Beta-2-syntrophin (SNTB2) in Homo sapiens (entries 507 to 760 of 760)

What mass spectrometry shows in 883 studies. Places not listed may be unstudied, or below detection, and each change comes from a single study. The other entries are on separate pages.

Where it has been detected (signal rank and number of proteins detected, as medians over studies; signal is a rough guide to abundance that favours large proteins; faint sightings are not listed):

- cultured breast cell line [#4300 of 6900 (1 study)]
- SW1463 cells [#4800 of 8600 (1 study)]
- THP-1 macrophages (Homo sapiens with Vaccinia virus) [#4500 of 7200 (1 study)]
- intestinal organoid monolayers (Homo sapiens with microbial community) [#4200 of 6300 (1 study)]
- THP-1 macrophages [#4500 of 7100 (1 study)]
- JJN-3 cells [#5000 of 8400 (1 study)]
- PSN1 cells [#5300 of 8900 (1 study)]
- NCI-H929 cells [#5200 of 8500 (1 study)]
- TT cells [#5500 of 8100 (1 study)]
- iPSC-derived neural cells [#5600 of 8300 (1 study)]
- Merkel cell carcinoma xenograft tumor (Homo sapiens with Mus musculus) [#6500 of 11000 (1 study)]

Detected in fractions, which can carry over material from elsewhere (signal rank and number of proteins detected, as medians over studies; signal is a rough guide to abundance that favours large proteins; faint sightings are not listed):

- A549 cells, early endosomes (Homo sapiens with Influenza A virus) [#59 of 7400 (1 study)]
- A549 cells, late endosomes (Homo sapiens with Influenza A virus) [#190 of 7200 (1 study)]
- foreskin fibroblasts, nucleus [#390 of 4500 (1 study)]
- retinal pigment epithelium, mitochondria-enriched fraction [#420 of 4100 (1 study)]
- IMR-90 cells, insoluble fraction [#570 of 7300 (1 study)]
- ARPE-19 cells, early endosomes [#400 of 2600 (1 study)]
- breast adipose tissue, extracellular vesicles [#400 of 2300 (1 study)]
- HEK293T cells, extracellular vesicles [#560 of 4200 (1 study)]
- engineered vascular tissue, ECM-enriched extract (guanidine) [#800 of 7800 (1 study)]
- cerebral cortex, microvessels [#710 of 6100 (1 study)]
- HIPEC cells, extracellular vesicles [#470 of 2200 (1 study)]
- glioblastoma cells, mitochondria-associated membranes [#900 of 7500 (1 study)]
- IMR-5 cells, plasma membrane [#770 of 4500 (1 study)]
- virions (Zaire ebolavirus with Homo sapiens) [#660 of 3300 (1 study)]
- HIPEC cells, extracellular vesicles (Homo sapiens with Human betaherpesvirus 5) [#560 of 2300 (1 study)]
- fibroblasts, organelles [#980 of 6700 (1 study)]
- HCT116 cells, nucleus [#820 of 4700 (1 study)]
- fibroblasts, organelles (Homo sapiens with Murine respirovirus) [#1000 of 6700 (1 study)]
- SH-SY5Y cells, plasma membrane [#840 of 4600 (1 study)]
- HEK293T cells, microsomes [#920 of 5600 (1 study)]
- fibroblasts, nucleus [#1000 of 6600 (1 study)]
- fibroblasts, mitochondria [#620 of 2300 (1 study)]
- NLF cells, plasma membrane [#840 of 4300 (1 study)]
- fibroblasts, nucleus (Homo sapiens with Murine respirovirus) [#1100 of 6600 (1 study)]
- retina, RIPA buffer extract [#890 of 4600 (1 study)]
- engineered vascular tissue, soluble extract [#1200 of 8100 (1 study)]
- SK-N-AS cells, plasma membrane [#880 of 4400 (1 study)]
- PANC-1 cells, extracellular vesicles [#680 of 2500 (1 study)]
- HEK293 cells, mitochondria [#1100 of 6900 (3 studies, 840 to 1300)]
- PC-3 cells, membranes [#1000 of 4600 (1 study)]
- U2OS cells, mitochondrial membranes [#920 of 3600 (1 study)]
- vascular smooth muscle cells, extracellular vesicles [#990 of 3900 (1 study)]
- HCT116 cells, membranes [#980 of 3800 (1 study)]
- iPSC-derived astrocytes, extracellular vesicles (Homo sapiens with JC polyomavirus) [#980 of 3600 (1 study)]
- iPSC-derived cardiac fibroblast matrix, decellularized extracellular matrix [#1200 of 5700 (1 study)]
- NBL-S cells, plasma membrane [#1100 of 4800 (1 study)]
- RPE1 cells, chromatin [#1100 of 4600 (1 study)]
- LNCaP cells, extracellular vesicles [#1100 of 3800 (1 study)]
- iPSC-derived astrocytes, extracellular vesicles [#1100 of 3600 (1 study)]
- LAPC-4 cells, extracellular vesicles [#1300 of 5600 (1 study)]
- retina, lysis buffer extract [#1200 of 4400 (1 study)]
- IMR-90 cells, soluble fraction [#2000 of 7100 (1 study)]
- angular gyrus, sarkosyl-insoluble fraction [#2100 of 7500 (1 study)]

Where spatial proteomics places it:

- plasma membrane [MRC-5 cells, fibroblasts, HFFF2 cells, liver, HEK293 cells, SGBS adipocytes, SGBS preadipocytes, THP-1 cells, iNeurons]

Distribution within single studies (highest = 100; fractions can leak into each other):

- thyroid cancer cells 100, prostate cancer cell lines 94, pleura cancer cell lines 91, central nervous system cancer cell lines 91, down to haematopoietic and lymphoid cancer cell lines 33
- HBMEC/ciB cells plasma membrane 100, hCMEC/D3 cells plasma membrane 87, HBMEC/ciB cells crude membranes 53, hCMEC/D3 cells crude membranes 42
- hepatic stellate cells 100, liver sinusoidal endothelial cells 94, Kupffer cells 35, hepatocytes 23
- foreskin fibroblasts 100, embryoid bodies 32, induced pluripotent stem cells 31
- RKO cells 100, induced pluripotent stem cells 68, HT-29 cells 57
- foreskin fibroblasts 100, embryoid bodies 63, embryonic stem cells 50
- foreskin fibroblasts 100, embryoid bodies 53, embryonic stem cells 44
- SUP-B15 cells cell surface 100, BEL-1 cells cell surface 45, KOPN-8 cells cell surface 38, TOM-1 cells cell surface 24, down to BV-173 cells cell surface 12
- A375 cells 100, RPMI-7951 cells 79, SK-MEL-3 cells 59, G-361 cells 44, down to SK-MEL-1 cells 23
- SU.86.86 cells 100, KYSE-270 cells 86, TT cells 23, COR-L24 cells 22
- foreskin fibroblasts 100, 2102Ep cells 6, embryonic stem cells 1
- HUVEC 100, iPSC-derived endothelial cells 42, induced pluripotent stem cells 16
- fractions of trophectoderm stem cells: extracellular vesicles 100, nanovesicles 37, whole 32
- CAL-33 cells 100, HEK293T cells 59, SK-N-AS cells 33, Jurkat cells 26
- adipocytes 100, white adipose tissue 88, stromal vascular fraction 39
- SNU-387 cells 100, HepG2 cells 88, Huh7 cells 88, HLF cells 52, down to HuH-6 cells 23
- NCI-H2030 cells 100, NCI-H1975 cells 85, BLM cells 52, SK-MEL-147 cells 51, down to Jurkat cells 7
- SW1990 cells 100, MIA PaCa-2 cells 69, PANC-1 cells 67, Panc 10.05 cells 50, down to AsPC-1 cells 10
- LNCaP cells 100, GAMG cells 65, A549 cells 49, HepG2 cells 34, down to RKO cells 8
- SNU-387 cells 100, HepG2 cells 89, Huh7 cells 89, PH5CM-LTb1 cells 55, down to Huh-6 cells 23
- GIN31 cells 100, GIN8 cells 40, astrocytes 39, GIN28 cells 26
- SK-OV-3 cells 100, ES-2 cells 76, CaOV3 cells 67, OVSAHO cells 67, down to IGROV1 cells 39

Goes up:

- doxycycline-induced EWSR1-FLI1 knockdown vs untreated, in human A673 Ewing sarcoma cells with doxycycline-inducible EWSR1-FLI1 shRNA: 1.5-fold (n=3)
- interferon-gamma vs untreated, in immortalized fetal human astrocytes (SV40): 1.6-fold (n=3)
- interferon gamma vs untreated, in cultured human brain endothelial cells: 1.6-fold (n=3)
- BT-549 triple-negative breast cancer cells vs non-tumorigenic MCF-10A cells, in human BT-549 breast cancer cells vs human MCF-10A breast epithelial cells: 2-fold (n=9)
- TNFa-mix vs untreated, in human Caco-2 cells: 1.9-fold (n=6)
- doxycycline-induced EWSR1-FLI1 knockdown vs untreated, in human EW-22 Ewing sarcoma cells with doxycycline-inducible EWSR1-FLI1 shRNA: 2.6-fold (n=3)
- doxycycline-induced EWSR1-FLI1 knockdown vs untreated, in human EW-24 Ewing sarcoma cells with doxycycline-inducible EWSR1-FLI1 shRNA: 1.5-fold (n=3)
- gefitinib-resistant HCC827/GR vs parental HCC827, in human HCC827 lung adenocarcinoma cells: 2-fold (n=3)
- induced hepatocytes vs iPSCs, both control, in induced hepatocytes differentiated from human iPSCs in culture vs human induced pluripotent stem cells: 3.9-fold (n=5)
- day 6 vs day 0 of neuronal differentiation, in H9 human embryonic stem cells differentiating into induced neurons by NGN2 induction: 1.3-fold (n=2)
- iPSC-derived endothelial cells (day 21) vs undifferentiated iPSCs, in human iPSC-derived endothelial cells vs human induced pluripotent stem cells: 2.8-fold (n=3)
- day 17 of differentiation vs day 0, in human induced pluripotent stem cells differentiated into keratinocytes in culture: 2.6-fold (n=5)
- day 5 vs day 3 of doxycycline-induced NGN3 differentiation, in human NGN3-inducible iPSC-derived neurons (NGN3m line) differentiated in culture: 1.7-fold (n=3)
- day 17 of differentiation vs day 0 iPSCs, in human Ff-I01 iPSCs differentiated into hepatocyte-like cells in 2D culture: 3.9-fold (n=2)
- day 21 of differentiation vs day 0 iPSCs, in human Ff-I01 iPSCs differentiated into hepatocyte-like cells in 2D culture: 4.3-fold (n=3)
- chronic BRAF-inhibitor resistant vs parental, both DMSO-treated, in human K029A melanoma cells: 2-fold (n=3)
- LNCaP prostate cancer cells vs benign RWPE-1 cells, both in MEM, in human LNCaP prostate cancer cells vs human RWPE-1 benign prostate epithelial cells: 1.6-fold (n=3)
- STARD7 shRNA knockdown vs control shRNA, in human MCF7 breast cancer cells: 1.8-fold (n=3)
- cisplatin-resistant vs cisplatin-sensitive, in human MDA-MB-231 triple-negative breast cancer cells: 1.7-fold (n=3)
- MDA-MB-231 triple-negative breast cancer cells vs non-tumorigenic MCF-10A cells, in human MDA-MB-231 breast cancer cells vs human MCF-10A breast epithelial cells: 1.8-fold (n=9)
- RMC-7977 (168 h) vs DMSO, in human PANC-1 pancreatic cancer cells: 1.8-fold (n=3)
- 500 nM brequinar (7 days) vs DMSO, in human PaTu-8902 pancreatic cancer cells: 1.3-fold (n=3)
- PC3 prostate cancer cells vs benign RWPE-1 cells, both in MEM, in human PC3 prostate cancer cells vs human RWPE-1 benign prostate epithelial cells: 1.8-fold (n=3)
- doxycycline-induced EWSR1-FLI1 knockdown vs untreated, in human RD-ES Ewing sarcoma cells with doxycycline-inducible EWSR1-FLI1 shRNA: 1.8-fold (n=3)
- day 18 vs day 0 of neuronal induction, 3D culture, in human ReNcell neural stem cells differentiated into neurons: 1.6-fold (n=2)
- doxycycline-induced EWSR1-FLI1 knockdown vs untreated, in human RH-1 Ewing sarcoma cells with doxycycline-inducible EWSR1-FLI1 shRNA: 1.6-fold (n=3)
- 500 nM decitabine vs untreated, in human SKOV3-IP1 ovarian cancer cells: 1.5-fold (n=3)
- 8 days vs 0 min of differentiation, in human pluripotent stem cells differentiating into cerebral organoids: 1.3-fold (n=4)
- PMA-differentiated M0 macrophages vs undifferentiated THP-1 monocytes, in PMA-differentiated human THP-1 macrophages vs human THP-1 cells: quantified only in M0 (n=3)

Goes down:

- dBET6-resistant vs parental, in human A1847 ovarian cancer cells: 3.1-fold (n=4)
- thalidomide-degrader-resistant vs parental, in human A1847 ovarian cancer cells: 2-fold (n=4)
- NS1 G184R vs NS1 G184 virus (dsRNA-binding mutant, F103/M106 background), in human A549 cells: 1.6-fold (n=6)
- adrenocortical tumour vs normal adrenal tissue, in adrenal gland tissue from children: 1.8-fold (n=32)
- SARS-CoV-2 infection vs mock, in primary human brain astrocytes cultured from healthy cortical tissue: 1.4-fold (n=3)
- HIV-1 and SARS-CoV-2 co-infection vs mock, in primary human brain astrocytes cultured from healthy cortical tissue: 1.4-fold (n=3)
- CHIR99021 vs untreated, in concentrated conditioned medium of human bone marrow-derived multipotent stromal cells cultured in serum-free medium: 1.6-fold (n=4)
- CHIR99021 plus IFN-gamma vs untreated, in concentrated conditioned medium of human bone marrow-derived multipotent stromal cells cultured in serum-free medium: 1.7-fold (n=4)
- triple-negative breast tumor vs matched adjacent non-tumor tissue, in surgically resected breast tissue from patients with triple-negative breast cancer: 2.6-fold (n=9)
- primary colorectal cancer tumour vs normal colon tissue, in formalin-fixed paraffin-embedded tissue from colorectal cancer patients: 1.9-fold (n=16)
- primary colorectal carcinoma vs normal adjacent mucosa, in colon tissue of patients with metastatic colorectal cancer: 2.7-fold (n=4)
- colorectal cancer tumor vs adjacent normal tissue, in colon tissue from colorectal cancer patients: 1.6-fold (n=45)
- 30 days of differentiation vs undifferentiated stem cells, in human neocortex-derived neuroepithelial stem cell cultures: 2.9-fold (n=3)
- 60 days of differentiation vs undifferentiated stem cells, in human neocortex-derived neuroepithelial stem cell cultures: 2.3-fold (n=3)
- 90 days of differentiation vs undifferentiated stem cells, in human neocortex-derived neuroepithelial stem cell cultures: 2.1-fold (n=3)
- HCMV infection (72 h) vs mock, in wild-type cells, in human HFF-1 foreskin fibroblasts: 1.5-fold (n=4)
- HCMV infection (72 h) vs mock, in ZAP knockout cells, in human HFF-1 foreskin fibroblasts: 1.5-fold (n=4)
- iPSC 201B7 vs parental dermal fibroblasts, in human induced pluripotent stem cells 201B7 vs human dermal fibroblasts HDF1388 in culture: 7.2-fold (n=3)
- aneurysm tissue without thrombus vs control aorta, in infrarenal abdominal aorta tissue from human adults: 2.4-fold (n=5)
- day 7 of neuronal differentiation vs undifferentiated iPSCs, in human KOLF2.1J iPSCs differentiated into neurons in culture: 1.5-fold (n=5)
- day 10 of neuronal differentiation vs undifferentiated iPSCs, in human KOLF2.1J iPSCs differentiated into neurons in culture: 1.9-fold (n=5)
- day 14 of neuronal differentiation vs undifferentiated iPSCs, in human KOLF2.1J iPSCs differentiated into neurons in culture: 1.8-fold (n=5)
- day 21 of neuronal differentiation vs undifferentiated iPSCs, in human KOLF2.1J iPSCs differentiated into neurons in culture: 2.2-fold (n=5)
- day 28 of neuronal differentiation vs undifferentiated iPSCs, in human KOLF2.1J iPSCs differentiated into neurons in culture: 2.6-fold (n=5)
- day 4 of differentiation vs day 0 iPSCs, in human Ff-I01 iPSCs differentiated into hepatocyte-like cells in 2D culture: 1.4-fold (n=2)
- hepatocellular carcinoma vs intrahepatic cholangiocarcinoma on normal liver, in fresh-frozen tumour tissue from patients with liver or bile duct cancers: 3.2-fold (n=6)
- liver metastasis vs normal adjacent colon mucosa, in liver tissue of patients with metastatic colorectal cancer vs colon tissue of patients with metastatic colorectal cancer: 4.4-fold (n=4)
- lung tumor vs normal tumor-adjacent tissue, in lung tissue of non-small cell lung cancer patients: 2.1-fold (n=25)
- CL1-5 cell line vs CL1-0 cell line, in membrane proteins from human lung adenocarcinoma cell lines: 4.1-fold (n=3)
- 100 nM crenolanib vs DMSO control, in extracellular vesicles secreted by human MOLM-14 acute myeloid leukemia cells: 1.6-fold (n=3)
- 10 nM crenolanib plus 50 nM HPI-1 vs DMSO control, in extracellular vesicles secreted by human MOLM-14 acute myeloid leukemia cells: 1.5-fold (n=3)
- IGF1 supplementation vs none, day 5 of differentiation, in primary human myotubes differentiated in culture from skeletal muscle myoblasts in serum-free medium: 1.6-fold (n=4)
- IGF1 supplementation vs none, day 9 of differentiation, in primary human myotubes differentiated in culture from skeletal muscle myoblasts in serum-free medium: 1.5-fold (n=4)
- radioresistant OE33R vs parental radiosensitive OE33P, in human OE33 oesophageal adenocarcinoma cells: 2.1-fold (n=4)
- acinar cell carcinoma vs normal, in formalin-fixed paraffin-embedded pancreas tissue from people: 1.8-fold (n=9)
- β-boswellic acid (50 µM, 48 h) vs untreated, in human PC-3 prostate cancer cells: 1.6-fold (n=3)
- 48 h after enzymatic dissociation vs undissociated monolayer, in human induced pluripotent stem cell-derived retinal pigment epithelium monolayers: 1.3-fold (n=3)
- rosiglitazone vs DMSO (8 days), in in vitro differentiated human SGBS adipocytes: 1.5-fold (n=3)

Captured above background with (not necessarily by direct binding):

- CAR-BirA BioID vs control construct, in streptavidin pull-downs from human 16HBE bronchial epithelial cells: 48-fold (n=4)
- HA-SARS-CoV-2 ORF3 pull-down vs control pull-down, in anti-HA pull-downs from human A549 cells expressing HA-tagged viral proteins: 2.4-fold (n=4)
- HA-SARS-CoV ORF3a pull-down vs control pull-down, in anti-HA pull-downs from human A549 cells expressing HA-tagged viral proteins: 3.8-fold (n=4)
- x-alk-TA probe with UV vs without UV, in neutravidin pull-downs of clicked probe-labeled proteins from human epithelial cancer cells: 2-fold (n=4)
- Kir2.1 wild-type BioID vs transmembrane control BioID, in BirA*-FLAG bait BioID streptavidin pull-downs from human Flp-In T-REx 293 cells: quantified only in Kir2.1 WT (n=3)
- APEX2-CFTR WT pull-down vs non-transfected cells, in streptavidin pull-downs of biotinylated proteins from human HEK293 cells: quantified only in APEX2-CFTR WT (n=3)
- GFP-TRIB3 C-terminal deletion pull-down vs GFP alone, in anti-GFP pull-downs from human HEK293T cells transiently expressing GFP-fusion proteins: 8.9-fold (n=3)
- miniTurbo-CSNK1G1 (30 min biotin) vs miniTurbo-V5 alone (60 min biotin), in streptavidin pull-downs from human HEK293T cells: quantified only in CK1γ1 bait (n=3)
- miniTurbo-CSNK1G2 (30 min biotin) vs miniTurbo-V5 alone (60 min biotin), in streptavidin pull-downs from human HEK293T cells: quantified only in CK1γ2 bait (n=3)
- miniTurbo-CSNK1G3 (30 min biotin) vs miniTurbo-V5 alone (60 min biotin), in streptavidin pull-downs from human HEK293T cells: quantified only in CK1γ3 bait (n=3)
- TYK2-TurboID vs TurboID-GFP-NES, no IFN-α2, in streptavidin pull-downs of biotinylated proteins from human MRC-5/hTERT lung fibroblasts expressing TurboID fusions: 2.1-fold (n=3)

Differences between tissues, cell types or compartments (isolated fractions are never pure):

- embryonal carcinoma cells vs foreskin fibroblasts, in Homo sapiens: 16-fold lower (n=3)
- primary adipocytes vs stromal vascular fraction, in Homo sapiens: 2.5-fold higher (n=7)
- immune-enriched vs tumor-enriched cellular neighborhood, in archival FFPE triple-negative breast cancer tissue, laser-microdissected cellular neighborhoods: 2-fold lower (n=4)
- cancer-associated fibroblasts vs cancer cell lines, in Homo sapiens: 2.2-fold higher (n=3)
- cultured fibroblasts vs cultured keratinocytes, in Homo sapiens: 2.1-fold higher (n=5)
- embryonic stem cells vs foreskin fibroblasts, in Homo sapiens: 88-fold lower (n=3)
- epithelium overlying fibroblastic foci vs IPF alveoli, in laser-capture microdissected formalin-fixed lung tissue from humans: 2.3-fold lower (n=11)
- FOXJ1-positive vs FOXJ1-negative epithelium, in laser-microdissected epithelial cells from human fallopian tube lesions and high-grade serous carcinoma: 1.9-fold lower (n=25)
- fibroblasts vs iPSCs, in Homo sapiens: 2.8-fold higher (n=3)
- foreskin fibroblasts vs H9 embryonic stem cells, in Homo sapiens: 2-fold higher (n=3)
- foreskin fibroblasts vs HS980 embryonic stem cells, in Homo sapiens: 2.3-fold higher (n=3)
- nuclear vs cytoplasmic fraction, mock-infected, in Homo sapiens foreskin fibroblasts: 7.9-fold higher (n=3)
- plasma membrane vs crude membrane in HBMEC/ciB cells, in Homo sapiens HBMEC/ciB cells: 1.8-fold higher (n=3)
- plasma membrane vs crude membrane in hCMEC/D3 cells, in Homo sapiens hCMEC/D3 cells: 1.8-fold higher (n=3)
- immortalized HCMEC/D3 cells vs primary HBMVEC, in Homo sapiens: 1.8-fold lower (n=3)
- nuclear fraction vs cytoplasmic fraction, in Homo sapiens HEK293F cells: 4-fold higher (n=4)
- hepatic stellate cells vs hepatocytes, in Homo sapiens: 3.9-fold higher (n=3)
- HepG2 cells vs PH5CH hepatocytes, in Homo sapiens: 1.9-fold higher (n=3)
- HUVECs vs iPSCs, in Homo sapiens: 6.4-fold higher (n=3)
- hiPS cells vs HEK293 cells, both carrying inducible KRAB-dCas9, in Homo sapiens: 2.7-fold lower (n=3)
- 30,000 g pellet vs 10,000 g pellet, in extracellular vesicles from conditioned medium of human Jurkat cells: 1.7-fold higher (n=3)
- 100,000 g pellet vs 10,000 g pellet, in extracellular vesicles from conditioned medium of human Jurkat cells: 2.5-fold higher (n=3)
- liver sinusoidal endothelial cells vs hepatocytes, in Homo sapiens: 3.9-fold higher (n=3)
- islets vs exocrine tissue, non-pregnant, in Homo sapiens: 1.9-fold lower (n=6)
- stroma vs tumor epithelium, in Homo sapiens: 3.6-fold higher (n=15)
- RKO cells vs iPSCs, in Homo sapiens: 1.5-fold higher (n=3)
- tumor cell compartment vs stroma compartment, primary tumor, in Homo sapiens: 9.3-fold lower (n=12)
- small extracellular vesicles vs cell lysate, in human SW480 colorectal cancer cells: quantified only in SW480 sEV (n=3)
- fibroblast-like synoviocytes vs mesenchymal stromal cells, in Homo sapiens: 2.3-fold higher (n=5)
- extracellular vesicles vs whole cell lysate, in Homo sapiens trophectoderm stem cells: 3.1-fold higher (n=6)
- whole adipose tissue vs stromal vascular fraction, in Homo sapiens: 2.3-fold higher (n=7)

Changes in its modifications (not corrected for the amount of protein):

- S110 phosphorylation (Q13425): CT45 siRNA vs control siRNA, untreated, in human 59M ovarian cancer cells: 2.2-fold lower (n=4)
- S110 phosphorylation (Q13425): advanced heart failure vs non-failing control, in left ventricle myocardium of adult humans: 2.1-fold higher (n=8)
- S110 phosphorylation (Q13425): cisplatin for 24 h vs untreated, V5-CT45 cells, in human OVCAR5 ovarian cancer cells: 1.9-fold lower (n=4)
- S110 phosphorylation (Q13425): okadaic acid vs untreated, in human retinal pigment epithelial cells: 1.3-fold lower (n=3)
- S110 phosphorylation (Q13425): DYRK1A(WT)-SFB overexpression vs parental, in human RPE-1 retinal pigment epithelial cells: 1.3-fold higher (n=4)
- S110 phosphorylation (Q13425): kinase-dead DYRK1A(K188R)-SFB vs wild-type DYRK1A-SFB overexpression, in human RPE-1 retinal pigment epithelial cells: 1.4-fold lower (n=4)
- S110 phosphorylation (Q13425): 2 µM rosiglitazone vs solvent control, in differentiated human SGBS adipocytes at day 12: 9.6-fold higher (n=4)
- S110 phosphorylation (Q13425): differentiated adipocytes (solvent) vs preadipocytes, in differentiated human SGBS adipocytes at day 12 vs human SGBS preadipocytes: 22-fold lower (n=4)
- S110 phosphorylation (Q13425): 4 days vs 0 min of differentiation, in human pluripotent stem cells differentiating into cerebral organoids: 1.4-fold higher (n=4)
- S110 phosphorylation (Q13425): 8 days vs 0 min of differentiation, in human pluripotent stem cells differentiating into cerebral organoids: 1.5-fold higher (n=4)
- S110 phosphorylation (Q13425): LB-100 (4 µM, 12 h) vs untreated, in human SW-480 colorectal adenocarcinoma cells: 1.5-fold lower (n=4)
- S110 phosphorylation (Q13425): lipid-tethered Siglec-9 glycopolypeptide vs vehicle, both with LPS for 5 min, in CMAS knockout THP-1 macrophages stimulated with LPS: 1.3-fold lower (n=3)
- S129 phosphorylation (Q13425): 30 min anti-IgM stimulation vs unstimulated, both with DMSO solvent, in human BL-2 Burkitt lymphoma cells: 1.9-fold higher (n=2)
- S129 phosphorylation (Q13425): 10% serum (10 min) vs untreated, in human cardiac myocytes (HCM) in culture: 2.4-fold higher (n=4)
- S129 phosphorylation (Q13425): 10% serum (10 min) vs untreated, in human HaCaT cells: 7.3-fold higher (n=4)
- S129 phosphorylation (Q13425): 10% serum (10 min) vs untreated, in human ML-1 cells: 1.9-fold higher (n=4)
- S208 phosphorylation (Q13425): 10% serum (10 min) vs untreated, in human DLD-1 cells: 64-fold lower (n=4)
- S208 phosphorylation (Q13425): 10% serum (10 min) vs untreated, in human HaCaT cells: 41-fold higher (n=4)
- S208 phosphorylation (Q13425): 10% serum (10 min) vs untreated, in human MIA PaCa-2 cells: 3.5-fold higher (n=4)
- S208 phosphorylation (Q13425): 10% serum (10 min) vs untreated, in human ML-1 cells: 100-fold lower (n=4)
- S208 and/or S222 and/or S233 phosphorylation (Q13425): 2 µM rosiglitazone vs solvent control, in differentiated human SGBS adipocytes at day 12: 3.3-fold higher (n=4)
- S211 phosphorylation (Q13425): 2 µM rosiglitazone vs solvent control, in differentiated human SGBS adipocytes at day 12: 3.9-fold higher (n=4)
- S222 phosphorylation (Q13425): 30 min anti-IgM stimulation vs unstimulated, both with DMSO solvent, in human BL-2 Burkitt lymphoma cells: 2.8-fold higher (n=2)
- S222 phosphorylation (Q13425): 10% serum (10 min) vs untreated, in human BT-474 cells: 3-fold higher (n=4)
- S222 phosphorylation (Q13425): 10% serum (10 min) vs untreated, in human cardiac myocytes (HCM) in culture: 2.6-fold higher (n=4)
- S222 phosphorylation (Q13425): 10% serum (10 min) vs untreated, in human DLD-1 cells: 5.6-fold higher (n=4)
- S222 phosphorylation (Q13425): 10% serum (10 min) vs untreated, in human HaCaT cells: 3.2-fold higher (n=4)
- S222 phosphorylation (Q13425): 10% serum (10 min) vs untreated, in human HepG2 cells: 2.1-fold higher (n=4)
- S222 phosphorylation (Q13425): 10% serum (10 min) vs untreated, in human MIA PaCa-2 cells: 1.6-fold higher (n=4)
- S222 phosphorylation (Q13425): 10% serum (10 min) vs untreated, in human ML-1 cells: 2.3-fold higher (n=4)
- S222 phosphorylation (Q13425): cisplatin for 24 h vs untreated, V5 control cells, in human OVCAR5 ovarian cancer cells: quantified only in V5 cisplatin 24h (n=4)
- S222 phosphorylation (Q13425): vvDD-IL2 vaccinia virus infection vs mock, in human PANC-1 pancreatic carcinoma cells: 1.5-fold higher (n=4)
- S222 phosphorylation (Q13425): SCF (8 min) vs untreated, in human skin-derived mast cells cultured from skin: 8.8-fold higher (n=3)
- S222 phosphorylation (Q13425): SCF (30 min) vs untreated, in human skin-derived mast cells cultured from skin: 11-fold higher (n=3)
- S222 phosphorylation (Q13425): SCF (8 min) vs untreated, in human skin-derived mast cells cultured from foreskin tissue: 8.8-fold higher (n=3)
- S222 phosphorylation (Q13425): SCF (30 min) vs untreated, in human skin-derived mast cells cultured from foreskin tissue: 11-fold higher (n=3)
- S222 phosphorylation (Q13425): MRTX1257 (72 h) vs DMSO, in human SW837 colorectal cancer cells: 1.5-fold higher (n=4)
- S222 phosphorylation (Q13425): trametinib (1 µM, 2 h) vs DMSO, in human WM239a melanoma cells stably expressing BRAF V600E: 4.3-fold lower (n=4)
- S233 phosphorylation (Q13425): MRTX1257 (24 h) vs DMSO, in human NCI-H358 lung cancer cells: 1.5-fold lower (n=4)
- S233 phosphorylation (Q13425): USP7 inhibitor (2 h) vs untreated, in human retinal pigment epithelial cells: 1.3-fold lower (n=3)
- S233 phosphorylation (Q13425): okadaic acid vs untreated, in human retinal pigment epithelial cells: 2.1-fold lower (n=3)
- S393 phosphorylation (Q13425): 30 min anti-IgM stimulation vs unstimulated, both with DMSO solvent, in human BL-2 Burkitt lymphoma cells: 1.4-fold higher (n=2)
- S393 phosphorylation (Q13425): calcium ionophore-derived EVs (30 min) vs PBS, in human HMEC-1 microvascular endothelial cells: 2-fold lower (n=3)
- S393 phosphorylation (Q13425): activation for 15 min vs unstimulated, in human Jurkat T cells: 1.8-fold higher (n=3)
- S393 phosphorylation (Q13425): activation for 18 h vs unstimulated, in human Jurkat T cells: 1.7-fold higher (n=3)
- S393 phosphorylation (Q13425): 500 nM HSND80 (4 h) vs DMSO, in human MDA-MB-231 breast cancer cells: 12-fold lower (n=4)
- S393 phosphorylation (Q13425): 10 µM L41 (72 h) vs untreated, in human U251 glioblastoma cells: 1.8-fold higher (n=4)
- S393 and/or S395 phosphorylation (Q13425): 2 µM rosiglitazone vs solvent control, in differentiated human SGBS adipocytes at day 12: 26-fold higher (n=4)
- S395 phosphorylation (Q13425): 10% serum (10 min) vs untreated, in human DLD-1 cells: 200-fold lower (n=4)
- S395 phosphorylation (Q13425): MRTX1257 (24 h) vs DMSO, in human MIA PaCa-2 pancreatic cancer cells: 1.7-fold lower (n=4)
- S395 phosphorylation (Q13425): cisplatin for 24 h vs untreated, V5-CT45 cells, in human OVCAR5 ovarian cancer cells: 2.4-fold lower (n=4)
- S395 phosphorylation (Q13425): DYRK1B-SFB overexpression (doxycycline, 36 h) vs DYRK1B control line, in human RPE1 epithelial cells: 1.5-fold higher (n=2)
- S395 phosphorylation (Q13425): kinase-dead DYRK1A(K188R)-SFB vs wild-type DYRK1A-SFB overexpression, in human RPE-1 retinal pigment epithelial cells: 1.4-fold higher (n=4)
- S95 phosphorylation (Q13425): CT45 siRNA vs control siRNA, untreated, in human 59M ovarian cancer cells: 1.5-fold lower (n=4)
- S95 phosphorylation (Q13425): CT45 siRNA vs control siRNA, carboplatin, in human 59M ovarian cancer cells: 2.2-fold lower (n=4)
- S95 phosphorylation (Q13425): advanced heart failure vs non-failing control, in left ventricle myocardium of adult humans: 1.6-fold higher (n=8)
- S95 phosphorylation (Q13425): YBX1 shRNA knockdown vs non-targeting shRNA, in human HEL erythroleukemia cells carrying JAK2 V617F: 2.3-fold lower (n=4)
- S95 phosphorylation (Q13425): 500 nM HSND80 (24 h) vs DMSO, in human MDA-MB-231 breast cancer cells: 2.4-fold lower (n=4)
- S95 phosphorylation (Q13425): cisplatin for 24 h vs untreated, V5-CT45 cells, in human OVCAR5 ovarian cancer cells: 1.8-fold lower (n=4)
- S95 phosphorylation (Q13425): USP7 inhibitor (2 h) vs untreated, in human retinal pigment epithelial cells: 1.4-fold lower (n=3)
- S95 phosphorylation (Q13425): USP7 inhibitor (4 h) vs untreated, in human retinal pigment epithelial cells: 1.5-fold lower (n=2)
- S95 phosphorylation (Q13425): okadaic acid vs untreated, in human retinal pigment epithelial cells: 1.6-fold lower (n=3)
- S95 phosphorylation (Q13425): 2 µM rosiglitazone vs solvent control, in differentiated human SGBS adipocytes at day 12: 3.6-fold lower (n=4)
- S95 phosphorylation (Q13425): differentiated adipocytes (solvent) vs preadipocytes, in differentiated human SGBS adipocytes at day 12 vs human SGBS preadipocytes: 66-fold lower (n=4)
- S95 phosphorylation (Q13425): 4 days vs 0 min of differentiation, in human pluripotent stem cells differentiating into cerebral organoids: 1.4-fold higher (n=4)
- S95 phosphorylation (Q13425): 8 days vs 0 min of differentiation, in human pluripotent stem cells differentiating into cerebral organoids: 1.4-fold higher (n=4)
- S95 phosphorylation (Q13425): LB-100 (4 µM, 12 h) vs untreated, in human SW-480 colorectal adenocarcinoma cells: 1.6-fold lower (n=4)
- S95 and/or S110 phosphorylation (Q13425): calcium ionophore-derived EVs (30 min) vs PBS, in human HMEC-1 microvascular endothelial cells: 1.5-fold lower (n=3)